LOC100784504 RING-type E3 ubiquitin transferase, Glycine max

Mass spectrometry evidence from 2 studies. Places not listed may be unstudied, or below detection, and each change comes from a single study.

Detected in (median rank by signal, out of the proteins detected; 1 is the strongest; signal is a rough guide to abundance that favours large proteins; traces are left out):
- root	no. 3100 of 5500 (1 study)
- leaf	no. 4800 of 7200 (1 study)

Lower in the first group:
- roots including hypocotyl of 4-day-old soybean seedlings, flooding-tolerant mutant line; flooding (2 days) vs non-flooded, in mutant line: 1.7-fold (n=3)